**Splicing factor 45 (RBM17) in Gallus gallus**

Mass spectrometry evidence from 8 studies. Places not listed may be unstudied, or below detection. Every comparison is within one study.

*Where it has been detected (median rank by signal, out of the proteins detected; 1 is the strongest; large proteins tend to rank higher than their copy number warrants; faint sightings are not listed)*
chondrogenic micromass culture [no. 1000 of 5900 (1 study)]
bursa of Fabricius (Gallus gallus with Reticuloendotheliosis virus) [no. 1100 of 5600 (1 study)]
embryonic fibroblasts [no. 1100 of 2300 (1 study)]
midbrain [no. 2200 of 5800 (1 study)]
brain [no. 2500 of 6300 (1 study)]
liver [no. 3000 of 5300 (1 study)]
DT40 cells [no. 2800 of 4100 (1 study)]

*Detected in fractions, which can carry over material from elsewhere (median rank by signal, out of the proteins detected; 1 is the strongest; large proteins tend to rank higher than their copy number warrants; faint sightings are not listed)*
DT40 cells, chromatin [no. 1100 of 4200 (1 study)]

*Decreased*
chondrogenic micromass cultures from chicken embryonic limb bud chondroprogenitor cells; day 15 vs day 1 of chondrogenic culture: 1.9-fold (n=3)

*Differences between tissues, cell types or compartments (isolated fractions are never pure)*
Gallus gallus embryo cells; migrasomes (collagen) vs cell body: 1.8-fold lower (n=3)
Gallus gallus embryo cells; migrasomes (trypsin) vs cell body: 1.9-fold lower (n=2)